## 5'-Phosphoribosyl-N-formylglycinamide

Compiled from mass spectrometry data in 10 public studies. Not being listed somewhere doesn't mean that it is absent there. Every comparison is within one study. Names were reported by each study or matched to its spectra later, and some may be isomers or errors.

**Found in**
OVCAR-8 cells (Homo sapiens): 1 study
NCI/ADR-RES cells (Homo sapiens): 1 study
MCF7 cells (Homo sapiens): 1 study
blood plasma (Homo sapiens): 1 study
blood (Homo sapiens): 1 study
MDS-L cells (Homo sapiens): 1 study
podocytes (Mus musculus): 1 study
feces (Mus musculus): 1 study
kidney (Mus musculus): 1 study
liver (Mus musculus): 1 study
brain (Mus musculus): 1 study
lung (Mus musculus): 1 study
skeletal muscle (tibialis anterior) (Mus musculus): 1 study
skeletal muscle (upper arm) (Mus musculus): 1 study
liver (Rattus norvegicus): 1 study
right atrium (Rattus norvegicus): 1 study
feces (microbial community with Mus musculus): 1 study

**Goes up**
Pgc1-alpha overexpression vs Tug1 knockdown alone [differentiated mouse podocyte cell line cells]: 2.4× (n=3)
25 min ischemia with 30 min reperfusion vs non-ischemic control [right atrial tissue of ex vivo Langendorff-perfused rat hearts]: 7.7× (n=3)
Berkeley sickle cell disease model vs wild type [spleen of aged C57BL/6 mice]: 7.9× (n=8)

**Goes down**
Tug1 knockdown vs pLKO control [differentiated mouse podocyte cell line cells]: 2.3× (n=3)